**Rattus norvegicus Mrps18a (Mitochondrial ribosomal protein S18A)**

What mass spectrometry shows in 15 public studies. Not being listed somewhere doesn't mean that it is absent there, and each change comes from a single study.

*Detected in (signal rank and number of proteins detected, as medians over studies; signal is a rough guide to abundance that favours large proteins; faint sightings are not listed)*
- heart  #2000 of 5400 (4 studies, 1400 to 3700)
- atrial cardiomyocytes  #1900 of 4400 (1 study)
- left ventricle  #2700 of 5400 (1 study)
- cardiomyocytes  #2800 of 5500 (1 study)
- kidney  #3400 of 6500 (2 studies, 3200 to 3600)
- bone marrow mesenchymal stromal cells  #3600 of 7300 (1 study)
- R28 cells  #2800 of 4200 (1 study)
- heart left ventricle  #2600 of 3900 (1 study)
- right ventricle  #3200 of 5300 (1 study)
- right atrium  #4000 of 5700 (1 study)
- INS-1E cells  #5600 of 10000 (1 study)

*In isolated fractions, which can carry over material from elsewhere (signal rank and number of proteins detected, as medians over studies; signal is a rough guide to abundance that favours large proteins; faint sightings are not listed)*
- liver, microsomes  #1600 of 5400 (1 study)

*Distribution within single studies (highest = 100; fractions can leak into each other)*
- left ventricle 100, right ventricle 62, right atrium 32, left atrium 23

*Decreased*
- neonatal rat ventricular myocytes in culture | Tbx18 transduction vs GFP transduction | 1.3-fold (n=5)

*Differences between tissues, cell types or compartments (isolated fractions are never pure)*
- heart tissue of rats | left atrium vs left ventricle | 4.3-fold lower (n=3)